**Homo sapiens POLD3 DNA polymerase delta subunit 3 (entries 1 to 288 of 576)**

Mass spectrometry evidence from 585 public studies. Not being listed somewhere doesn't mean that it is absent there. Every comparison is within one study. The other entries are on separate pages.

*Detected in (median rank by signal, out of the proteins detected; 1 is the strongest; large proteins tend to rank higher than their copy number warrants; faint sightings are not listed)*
MUTZ-3 cells | #520 of 4200 (1 study)
embryoid bodies | #750 of 7200 (1 study)
NALM-6 cells | #1000 of 8100 (1 study)
RC-K8 cells | #1100 of 7800 (1 study)
JJN-3 cells | #1100 of 8400 (1 study)
MDA-MB-231-LM2 cells | #1200 of 5600 (1 study)
HLE-B3 cells | #1100 of 4600 (1 study)
A549 cells (Homo sapiens with Simian adenovirus Y25 with Severe acute respiratory syndrome coronavirus 2) | #1400 of 6400 (1 study)
Ishikawa cells | #1500 of 6800 (1 study)
U1 cells (Homo sapiens with Human immunodeficiency virus 1) | #1400 of 6400 (1 study)
LP-1 cells | #1700 of 8100 (1 study)
Panc 10.05 cells | #1400 of 5500 (1 study)
K029A cells | #1500 of 6600 (1 study)
stem cell-derived cerebral organoids | #1400 of 5600 (1 study)
SW1990 cells | #1600 of 7000 (1 study)
OCI-Ly1 cells | #1800 of 7900 (1 study)
KM12 cells | #1500 of 5500 (2 studies, 740 to 2300)
T-ALL cells | #1800 of 7500 (1 study)
OPM-2 cells | #1900 of 8100 (1 study)
LM2 cells | #1900 of 7400 (1 study)
MOLT-4 cells | #1700 of 5600 (2 studies, 1200 to 2200)
lymphoma cell lines | #2200 of 9100 (1 study)
KBM-7 cells | #2000 of 7500 (1 study)
Caco-2 cells | #1900 of 6800 (3 studies, 1800 to 2700)
ovarian clear cell carcinoma cells | #1800 of 6100 (1 study)
NCI-H1568 cells | #2000 of 7200 (1 study)
SK-BR-3 cells | #1800 of 5700 (2 studies, 1300 to 2200)
U937 cells | #1800 of 5800 (5 studies, 1300 to 3200)
mammary epithelial and breast cancer cell lines | #1600 of 4300 (1 study)
cervical squamous cell carcinoma cells | #1900 of 6300 (1 study)
KM12SM cells | #2000 of 6700 (1 study)
neural progenitor cells | #2100 of 7300 (3 studies, 1900 to 2200)
SNU-387 cells | #2000 of 6300 (2 studies, 1400 to 2700)
NCI-H660 cells | #2500 of 9500 (1 study)
embryonic stem cells | #2200 of 7200 (5 studies, 1000 to 3300)
Mast97 cells | #2400 of 8700 (1 study)
A549-ACE2 cells | #2000 of 5700 (2 studies, 970 to 3000)
H441 cells | #2300 of 7600 (3 studies, 1800 to 2900)
MCF7 and T47D cells | #2300 of 7400 (1 study)
A673 cells | #2000 of 5900 (2 studies, 2000 to 2100)
THP-1 cells | #2000 of 5900 (13 studies, middle half 1800 to 2700)
A2780 cells | #2100 of 6100 (4 studies, 1200 to 3500)
giant cell tumor of bone cells | #2200 of 7000 (1 study)
kidney organoids | #1600 of 3500 (1 study)
CD34+ hematopoietic stem/progenitor cells | #2300 of 7000 (1 study)
tumor | #2100 of 6200 (1 study)
HT-29 cells | #2500 of 8300 (4 studies, 1700 to 4100)
KCNR cells | #2600 of 8700 (1 study)
A549-ACE2 cells (Homo sapiens with Severe acute respiratory syndrome coronavirus 2) | #2100 of 5700 (2 studies, 1000 to 3100)
SUM159PT cells | #2100 of 6000 (4 studies, 1300 to 3500)
TIG-3 cells | #2300 of 6700 (1 study)
HEK293A cells | #1800 of 4400 (1 study)
HUVEC-CS cells | #2100 of 5900 (1 study)
induced pluripotent stem cells | #2500 of 7700 (13 studies, middle half 2000 to 3200)
neural stem cell spheroids | #1400 of 2600 (1 study)
GSC456 glioblastoma stem cells | #2400 of 7000 (1 study)
GP2d cells | #2200 of 6200 (1 study)
A549-hACE2 cells (Homo sapiens with Severe acute respiratory syndrome coronavirus 2) | #2300 of 6700 (1 study)
Jurkat cells | #2300 of 6500 (13 studies, middle half 1800 to 3000)
Flp-In T-REx 293 cells | #2600 of 8300 (1 study)
AML cells | #2200 of 5700 (2 studies, 2100 to 2300)
B-ALL cells | #1200 of 1800 (1 study)
hematopoietic stem cells | #1700 of 3500 (1 study)
MV4-11 cells | #2300 of 6300 (6 studies, 2000 to 2900)
BLM cells | #2600 of 7700 (1 study)
KMS-34 cells | #2000 of 4700 (1 study)
HaCaT cells (Homo sapiens with Human alphaherpesvirus 1) | #2300 of 5800 (1 study)
U2OS cells | #2400 of 6700 (12 studies, middle half 2000 to 3100)
neural stem cells | #2700 of 8400 (2 studies, 1600 to 3900)
MAST109 cells | #2800 of 8700 (1 study)
SW480 cells | #2600 of 7400 (6 studies, 2100 to 3500)
1321N1 cells | #3100 of 11000 (1 study)
SK-MEL-147 cells | #2700 of 8000 (1 study)
ERα-CALUX cells | #2100 of 4700 (1 study)
A549-hACE2 cells | #2500 of 6700 (1 study)
A431 cells | #2700 of 8000 (2 studies, 2300 to 3100)
A549 cells (Homo sapiens with Influenza A virus) | #2500 of 7100 (4 studies, 2400 to 3000)
iPSC-derived cardiomyocytes | #2800 of 8600 (2 studies, 1900 to 3700)
HaCaT cells | #2600 of 7100 (4 studies, 1400 to 3700)
HAP1 cells | #2600 of 7100 (10 studies, middle half 2000 to 3300)
SUP-T1 cells | #1600 of 2700 (2 studies, 1400 to 1700)
NCI-H929 cells | #2800 of 8500 (1 study)
KM12L4a cells | #2300 of 5600 (1 study)
HEK293 cells | #2600 of 7000 (34 studies, middle half 2200 to 3300)
Kasumi-1 cells | #2000 of 4200 (1 study)
melanoma cells | #2700 of 7400 (1 study)
T cells | #2200 of 4900 (2 studies, 1200 to 3100)
KM12C cells | #2500 of 6800 (1 study)
Merkel cell carcinoma xenograft tumor (Homo sapiens with Mus musculus) | #3200 of 11000 (1 study)
BEAS-2B cells | #2300 of 5200 (2 studies, 1800 to 2700)
trophectoderm-like cells | #2900 of 8600 (1 study)
A549 cells | #2500 of 6500 (23 studies, middle half 1900 to 3100)
OCI cells | #1700 of 2900 (1 study)
HMy2.C1R cells | #2800 of 7700 (1 study)
CHME3 cells | #1900 of 3800 (1 study)
osteosarcoma cells | #2700 of 7100 (1 study)
cancer cell lines | #2600 of 6900 (2 studies, 2200 to 3100)
EGI-1 cells | #2400 of 5800 (1 study)
KG-1a cells | #2500 of 6000 (1 study)
UM-UC-3 cells | #2300 of 5200 (1 study)
glioma stem cells | #2900 of 8500 (2 studies, 2900 to 3000)
SW620 cells | #2600 of 6800 (3 studies, 2100 to 2800)
HL-60 cells | #2400 of 5500 (4 studies, 1200 to 3700)
TEX cells | #2600 of 6800 (1 study)
LNCaP AI cells | #2600 of 6700 (1 study)
HEK293T cells | #2500 of 5800 (33 studies, middle half 2100 to 3000)
OCI-AML2 cells | #2300 of 5200 (2 studies, 2100 to 2600)
SEM cells | #2900 of 8100 (1 study)
CD4+ T cells | #2900 of 7700 (2 studies, 2200 to 3600)
foreskin fibroblasts | #2800 of 7200 (1 study)
testis | #2500 of 5700 (1 study)
MNT-1 cells | #2500 of 5800 (2 studies, 1100 to 3900)
293T cells (Homo sapiens with Severe acute respiratory syndrome coronavirus 2) | #2900 of 7600 (1 study)
EBC-1 cells | #2800 of 7100 (1 study)
SCaBER cells | #2400 of 5400 (1 study)
Ramos cells | #2500 of 5500 (4 studies, 1500 to 2800)
LX-2 cells | #2800 of 7300 (2 studies, 1800 to 3800)
VL-17A cells | #2600 of 6100 (1 study)
blastocyst | #2500 of 5800 (1 study)
frontal lobe | #1800 of 2900 (1 study)
CD8+ CAR-T cells | #2700 of 6400 (1 study)
EA.hy926 cells | #3000 of 7900 (2 studies, 2600 to 3400)
PeTa cells | #2000 of 3700 (1 study)
MM.1S cells | #2600 of 5900 (7 studies, 1200 to 3700)
1BR3-hTERT cells | #2900 of 7400 (1 study)
293T cells | #3000 of 7600 (1 study)
iPSC-derived neuronal cells | #3000 of 7600 (1 study)
gastric cancer cell lines | #2900 of 7500 (1 study)
DLD-1 cells | #2800 of 6600 (5 studies, 1300 to 3300)
SNU-423 cells | #2800 of 6600 (1 study)
iPSC-derived midbrain progenitor cells | #2800 of 6700 (1 study)
THP-1 cells (Homo sapiens with Semliki Forest virus) | #2400 of 4900 (1 study)
pluripotent stem cells | #2600 of 5600 (1 study)
SW480 and SW620 cells | #2100 of 3700 (1 study)
KYSE-270 cells | #3200 of 8300 (1 study)
HEK293 Flp-In cells | #3200 of 8400 (1 study)
A549 cells (Homo sapiens with Human adenovirus C serotype 5) | #2600 of 5600 (1 study)
SNU-C5 cells (Homo sapiens with Escherichia coli) | #3400 of 9100 (1 study)
Mono-Mac-6 cells | #2800 of 6000 (1 study)
mobilized peripheral blood CD34+ cells | #3300 of 8300 (1 study)
MRC-5 cells | #2100 of 3500 (1 study)
bone marrow mesenchymal stem cells | #3000 of 7100 (1 study)
MDA-MB-231 cells | #2700 of 5600 (21 studies, middle half 2200 to 3100)
SW1463 cells | #3400 of 8600 (1 study)
A549 cells (Homo sapiens with Severe acute respiratory syndrome coronavirus 2) | #2800 of 6000 (2 studies, 2000 to 3700)
SNU-C5 cells | #3200 of 8000 (1 study)
BT-474 cells | #2800 of 5800 (4 studies, 1200 to 3200)
prostate cancer cells | #3300 of 8400 (2 studies, 3200 to 3500)
ALL-SIL cells | #2100 of 3300 (1 study)
MCF-7 cells | #3000 of 6900 (15 studies, middle half 2600 to 3400)
PNT1A cells | #2700 of 5300 (1 study)
NCI-H1975 cells | #3300 of 7900 (1 study)
placenta barrier model | #3100 of 7200 (1 study)
bladder cancer cell lines | #2600 of 4900 (1 study)
breast | #2800 of 5900 (1 study)
OCI-AML5 cells | #2800 of 5900 (1 study)
PEER cells | #2100 of 3400 (1 study)
RPMI-8226 cells | #2900 of 6200 (2 studies, 2400 to 3400)
LNCaP cells | #3000 of 6700 (3 studies, 2900 to 3800)
MDA-MB-468 cells | #3000 of 6700 (3 studies, 830 to 3000)
Caco-2 cells (Homo sapiens with Severe acute respiratory syndrome coronavirus 2) | #2700 of 5200 (3 studies, 2100 to 3000)
skin fibroblasts | #2800 of 5700 (3 studies, 520 to 4500)
RKO cells | #3100 of 7000 (5 studies, 2600 to 4900)
MOLT-16 cells | #2200 of 3400 (1 study)
AC16 cells (Homo sapiens with Severe acute respiratory syndrome coronavirus 2) | #2500 of 4400 (1 study)
A375 cells | #2900 of 6200 (10 studies, middle half 2300 to 3500)
Huh7 cells (Homo sapiens with Severe acute respiratory syndrome coronavirus 2) | #3300 of 7600 (1 study)
NB1 cells | #3400 of 8300 (2 studies, 2900 to 4000)
MOLM-13 cells | #2900 of 5800 (3 studies, 1700 to 3600)
QBI-293 cells | #3200 of 7000 (1 study)
P12-ICHIKAWA cells | #2200 of 3300 (1 study)
monocytes | #2400 of 3900 (1 study)
mammary xenograft tumor (Homo sapiens with Mus musculus) | #3400 of 8100 (1 study)
WM239A cells | #3200 of 7200 (1 study)
BeWo b30 cells | #2200 of 3300 (1 study)
ABC-1 cells | #2200 of 3300 (1 study)
SCC13 cells | #2500 of 4400 (1 study)
COR-L24 cells | #3500 of 8500 (1 study)
cerebral organoids | #3200 of 7200 (2 studies, 3100 to 3400)
iPSC-derived cardiomyocyte differentiation culture | #2500 of 4400 (1 study)
NCI-H292 cells | #3000 of 6000 (1 study)
MFM223 and MDA-MB-231 cells | #3200 of 6900 (1 study)
iPSC-derived neurons | #3100 of 6300 (2 studies, 2300 to 3800)
MIA PaCa-2 cells | #3000 of 6100 (7 studies, 1400 to 3500)
activated CD4+ T cells | #2300 of 3400 (1 study)
Huh7 cells (Homo sapiens with MERS coronavirus) | #3200 of 6900 (1 study)
NB4 cells | #3000 of 6000 (1 study)
EOL-1 cells | #3000 of 5900 (1 study)
PANC-1 cells | #3300 of 7200 (4 studies, 2400 to 3700)
IGROV1 cells | #2800 of 5200 (1 study)
HCT-15 cells | #2900 of 5400 (1 study)
SCC61 cells | #2300 of 3300 (1 study)
leukemic stem/progenitor cells | #3500 of 7800 (1 study)
NT2-D1 cells | #2700 of 4800 (1 study)
ES-2 cells | #2800 of 4800 (1 study)
T47D cells | #3000 of 5700 (4 studies, 1300 to 3900)
BT-20 cells | #3600 of 8100 (1 study)
K562 cells | #3200 of 6500 (18 studies, middle half 2300 to 3500)
prostate cancer organoids | #3400 of 7100 (1 study)
induced regulatory T cells | #2400 of 3500 (1 study)
KARPAS-45 cells | #2300 of 3400 (1 study)
SK-N-BE(2) cells | #3300 of 6600 (2 studies, 3100 to 3400)
OVCAR-8 cells | #3200 of 6300 (2 studies, 2500 to 3900)
midbrain organoids | #3200 of 6300 (1 study)
urothelial cells (Homo sapiens with BK polyomavirus) | #3500 of 7500 (1 study)
PLB-985 cells | #3100 of 5900 (1 study)
T-REx-293 cells | #3400 of 7100 (2 studies, 3400 to 3500)
osteoblasts | #3400 of 7100 (1 study)
luminal progenitor cells | #3100 of 5800 (1 study)
HMC3 cells | #3700 of 8100 (2 studies, 2600 to 4800)
MEL202 R625G-DEG cells | #3700 of 7900 (1 study)
SD-1 cells | #3100 of 5700 (1 study)
LS1034 cells | #3700 of 7900 (1 study)
ME-1 cells | #3100 of 5800 (1 study)
CCRF-CEM cells | #2500 of 3600 (1 study)
SH-SY5Y cells | #3700 of 8000 (10 studies, middle half 3100 to 4200)
urothelial cells | #3600 of 7500 (1 study)
hCMEC/D3 cells | #3100 of 5500 (2 studies, 2100 to 4000)
ML-2 cells | #3200 of 5800 (1 study)
A549 cells (Homo sapiens with Influenza B virus) | #3000 of 5300 (1 study)
A1847 cells | #2800 of 4400 (1 study)
LS180 cells | #4300 of 11000 (1 study)
DAOY cells | #3500 of 7000 (1 study)
SK-MEL-2 cells | #3400 of 6600 (1 study)
BT-549 cells | #3500 of 7000 (3 studies, 2900 to 3900)
HFFF-TERT fibroblasts (Homo sapiens with Vaccinia virus) | #3500 of 6900 (2 studies, 3400 to 3600)
HCT116 cells | #3600 of 7300 (12 studies, middle half 3000 to 3900)
LOUCY cells | #2500 of 3600 (1 study)
HPAC cells | #3300 of 6100 (1 study)
SIG-M5 cells | #3200 of 5800 (1 study)
HBEC3-KT cells | #2900 of 4600 (1 study)
H9 embryonic stem cells | #2800 of 4600 (1 study)
keratinocytes | #2800 of 4300 (1 study)
CD4+ CAR-T cells | #3000 of 5100 (1 study)
OCI-AML3 cells | #2800 of 4300 (3 studies, 1800 to 3200)
22Rv1 cells | #3200 of 5600 (6 studies, 2100 to 4300)
H460 cells | #3400 of 6500 (1 study)
SK-OV-3 cells | #2700 of 3900 (1 study)
iPS cells | #2800 of 4300 (3 studies, 2200 to 2900)
DKFZ-BT40 cells | #3200 of 5600 (1 study)
Flp-In 293 cells | #3700 of 7700 (1 study)
PL-21 cells | #3200 of 5700 (1 study)
PC-3 cells | #3500 of 6900 (7 studies, 1900 to 4700)
CD34+ bone marrow cells | #2700 of 4100 (1 study)
SU.86.86 cells | #3800 of 7900 (1 study)
cultured cancer cells | #3900 of 8300 (1 study)
Huh7 xenograft tumor (Homo sapiens with Mus musculus) | #2800 of 4400 (1 study)
Ewing sarcoma cells | #3700 of 7300 (1 study)
THP-1 macrophages | #3000 of 4800 (1 study)
MKL-1 cells (Homo sapiens with Merkel cell polyomavirus) | #2700 of 3900 (1 study)
double-positive cells | #3300 of 5800 (1 study)
MM6 cells | #3300 of 5900 (1 study)
colon cancer cells | #3400 of 6100 (1 study)
renal proximal tubular epithelial cells (Homo sapiens with BK polyomavirus) | #3700 of 7500 (1 study)
Capan-2 cells | #3000 of 4900 (1 study)
BE(2)-C cells | #3200 of 5400 (2 studies, 1800 to 4600)
OE33 cells | #3200 of 5500 (1 study)
ChiPS4 cells | #2700 of 3900 (1 study)
HFFF-TERT fibroblasts | #3600 of 6900 (2 studies, 3500 to 3700)
telencephalic organoids | #3300 of 5900 (1 study)
MEG-01 cells | #3800 of 7400 (1 study)
NCI-H2030 cells | #3400 of 6200 (1 study)
colorectal cancer organoids | #3400 of 6200 (1 study)
dermal microvascular endothelial cells | #3600 of 6700 (2 studies, 3500 to 3700)
JeKo-1 cells | #3300 of 5500 (1 study)
DU145 cells | #3500 of 6200 (2 studies, 2900 to 4000)
KG-1 cells | #3400 of 6000 (1 study)
IMR-90 cells | #3800 of 7500 (1 study)
iPSC-derived cardiac cells | #3600 of 6800 (1 study)
DKFZ-BT66 cells | #3300 of 5700 (1 study)
SKM-1 cells | #3400 of 6000 (1 study)
Calu-3 cells (Homo sapiens with Severe acute respiratory syndrome coronavirus 2) | #3800 of 7400 (3 studies, 3200 to 5000)
A375R cells | #3300 of 5600 (1 study)
143B cells | #3000 of 4500 (1 study)
N/TERT-1 keratinocytes | #3700 of 6900 (1 study)
AC16 cells | #3600 of 6500 (2 studies, 3300 to 3900)
PSN1 cells | #4200 of 8900 (1 study)
colon organoids | #3900 of 7500 (1 study)
MelJuSo cells | #3700 of 6700 (1 study)
HepG2 cells | #4000 of 7900 (10 studies, middle half 3400 to 4600)
SET-2 cells | #3500 of 5900 (1 study)
Hep3B2.1-7 cells | #3700 of 6600 (1 study)
peripheral blood leukemia cells | #3400 of 5600 (3 studies, 3200 to 3700)
renal proximal tubular epithelial cells | #4000 of 7500 (1 study)
fibroblasts | #4000 of 7500 (2 studies, 3800 to 4100)
H1299 cells | #4000 of 7500 (2 studies, 3200 to 4800)
Calu-3 cells | #4000 of 7400 (2 studies, 3200 to 4800)
SKOV3-IP1 cells | #3700 of 6300 (1 study)